Effect of TNF-α, IL-6 and soluble IL-6 receptor on proteins released by human articular cartilage explants

Knee cartilage explants from one human donor were cultured for three weeks with or without TNF-α, IL-6 and soluble IL-6 receptor. This inflammatory cocktail mimics the joint environment after trauma. The proteins released into the medium were compared with those from untreated explants.

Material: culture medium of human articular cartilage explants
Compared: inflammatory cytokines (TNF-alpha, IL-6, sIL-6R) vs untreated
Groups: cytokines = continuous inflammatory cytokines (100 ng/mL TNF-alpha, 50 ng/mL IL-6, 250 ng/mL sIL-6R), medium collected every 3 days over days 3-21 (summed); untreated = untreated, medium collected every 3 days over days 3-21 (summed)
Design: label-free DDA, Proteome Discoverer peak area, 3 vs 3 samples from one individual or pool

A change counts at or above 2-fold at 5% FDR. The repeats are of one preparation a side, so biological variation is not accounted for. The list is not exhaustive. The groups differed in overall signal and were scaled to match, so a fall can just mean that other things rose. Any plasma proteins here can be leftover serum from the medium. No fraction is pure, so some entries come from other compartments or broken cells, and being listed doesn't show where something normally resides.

Of 456 proteins tested, 45 were higher and 15 lower in “cytokines” than in “untreated”.

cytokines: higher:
CXCL8, Interleukin-8 | 850×
MMP1, Interstitial collagenase | 85×
TNFAIP6, Tumor necrosis factor-inducible gene 6 protein | 81×
PTX3, Pentraxin-related protein PTX3 | 67×
MMP13, Collagenase 3 | 40×
VCAM1, Vascular cell adhesion protein 1 | 37×
SAA1, Serum amyloid A-1 protein | 36×
CHI3L2, Chitinase-3-like protein 2 | 35×
COL3A1, Collagen alpha-1(III) chain | 33×
HLA-A, HLA class I histocompatibility antigen, A alpha chain | 30×
CD44, CD44 antigen | 28×
CSF1, Macrophage colony-stimulating factor 1 | 28×
IL1RN, Interleukin-1 receptor antagonist protein | 27×
MMP10, Stromelysin-2 | 23×
ICAM1, Intercellular adhesion molecule 1 | 21×
COL1A1, Collagen alpha-1(I) chain | 18×
MMP3, Stromelysin-1 | 17×
CCL5, C-C motif chemokine 5 | 14×
ARG1, Arginase-1 | 12×
NAMPT, Nicotinamide phosphoribosyltransferase | 11×
H2AZ1, Histone H2A.Z | 10×
CFB, Complement factor B | 9.8×
PTGDS, Prostaglandin-H2 D-isomerase | 9.2×
APP, Amyloid-beta precursor protein | 9.2×
COL12A1, Collagen alpha-1(XII) chain | 8.8×
H3C1, Histone H3.1 | 7.7×
COL10A1, Collagen alpha-1(X) chain | 6.7×
COL5A1, Collagen alpha-1(V) chain | 6.7×
TNC, Tenascin | 6×
CCDC80, Coiled-coil domain-containing protein 80 | 6×
MMP2, 72 kDa type IV collagenase | 5.9×
H4C1, Histone H4 | 5.6×
POSTN, Periostin | 4.8×
ABI3BP, Target of Nesh-SH3 | 4.8×
SERPINE2, Glia-derived nexin | 4.3×
SOD2, Superoxide dismutase [Mn], mitochondrial | 3.9×
THBS1, Thrombospondin-1 | 3.8×
TNXB, Tenascin-X | 3.8×
OLFML1, Olfactomedin-like protein 1 | 3.5×
FMOD, Fibromodulin | 3.4×
EFEMP1, EGF-containing fibulin-like extracellular matrix protein 1 | 3.4×
ACAN, Aggrecan core protein | 3.3×
C1S, Complement C1s subcomponent | 2.9×
VIT, Vitrin | 2.9×
COMP, Cartilage oligomeric matrix protein | 2.7×

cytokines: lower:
CRYAB, Alpha-crystallin B chain | 67×
LOXL3, Lysyl oxidase homolog 3 | 9.5×
SCIN, Scinderin | 7.4×
PAM, Peptidyl-glycine alpha-amidating monooxygenase | 6.9×
TGFB1, Transforming growth factor beta-1 proprotein | 6.5×
MSMP, Prostate-associated microseminoprotein | 5.5×
COL11A1, Collagen alpha-1(XI) chain | 4.7×
COL9A3, Collagen alpha-3(IX) chain | 4.5×
SPARC, SPARC | 4.4×
AEBP1, Adipocyte enhancer-binding protein 1 | 3.9×
XYLT1, Xylosyltransferase 1 | 3.6×
ENO2, Gamma-enolase | 3.5×
SCRG1, Scrapie-responsive protein 1 | 2.9×
SMOC1, SPARC-related modular calcium-binding protein 1 | 2.7×
NUCB1, Nucleobindin-1 | 2.3×

Cytokine treatment raised release of chemokines (CXCL8, CCL5), matrix metalloproteinases (MMP1, MMP3, MMP10, MMP13), acute-phase and inflammation-induced proteins (SAA1, PTX3, TNFAIP6, CHI3L2), and adhesion molecules (VCAM1, ICAM1). Release of alpha-crystallin B, cartilage collagens IX and XI, SPARC and TGF-β1 fell, which fits suppressed matrix synthesis. Higher histone release suggests cell death in the explants.